== Helicobacter pylori ggt (Glutathione hydrolase proenzyme) ==

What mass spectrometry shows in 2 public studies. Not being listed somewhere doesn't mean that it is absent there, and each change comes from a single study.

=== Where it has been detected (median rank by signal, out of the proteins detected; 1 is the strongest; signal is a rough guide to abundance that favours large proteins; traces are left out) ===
• cultured cells  rank 170 of 1900 (2 studies, 140 to 210)

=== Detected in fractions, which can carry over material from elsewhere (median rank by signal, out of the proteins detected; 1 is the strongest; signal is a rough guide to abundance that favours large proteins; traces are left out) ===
• cultured cells, shaving supernatant  rank 130 of 800 (1 study)

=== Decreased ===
• shaving supernatant of live Helicobacter pylori strain J99 cells | trypsin shaving vs no trypsin, 10 min, unfixed cells | 1.7× (n=4)
• shaving supernatant of live Helicobacter pylori strain J99 cells | trypsin shaving vs no trypsin, 20 min, unfixed cells | 2.4× (n=4)
• shaving supernatant of live Helicobacter pylori strain J99 cells | trypsin shaving vs no trypsin, 30 min, unfixed cells | 2.7× (n=4)